USE1 – Vesicle transport protein USE1 in Sus scrofa [A0A4X1UGC1]

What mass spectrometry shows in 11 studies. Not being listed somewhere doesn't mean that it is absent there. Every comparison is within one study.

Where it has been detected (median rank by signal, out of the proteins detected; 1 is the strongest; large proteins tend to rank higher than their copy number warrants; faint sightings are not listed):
- pancreas | no. 1700 of 6500 (2 studies, 1400 to 1900)
- anterior pituitary cells | no. 1900 of 6400 (1 study)
- pituitary gland | no. 2300 of 6400 (1 study)
- granulosa cells | no. 1800 of 3700 (2 studies, 1500 to 2100)
- liver | no. 2500 of 5600 (1 study)
- left ventricle | no. 2700 of 5000 (1 study)
- left atrium | no. 3000 of 5200 (1 study)
- endometrium | no. 3000 of 5100 (1 study)
- right ventricle | no. 3000 of 5000 (1 study)
- right atrium | no. 3100 of 5200 (1 study)
- pancreatic ductal organoids | no. 4200 of 8300 (1 study)
- longissimus dorsi muscle | no. 3400 of 5100 (1 study)